Title: Rnf7l Protein Gm7075 in Mus musculus

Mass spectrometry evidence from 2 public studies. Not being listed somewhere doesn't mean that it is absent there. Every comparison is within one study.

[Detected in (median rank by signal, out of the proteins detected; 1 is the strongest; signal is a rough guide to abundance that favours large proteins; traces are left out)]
- blood myeloid cells | #760 of 6000 (1 study)
- NSC-34 cells | #3500 of 6300 (1 study)
- N9 microglia | #3500 of 6300 (1 study)
- cortical astrocytes | #3700 of 6500 (1 study)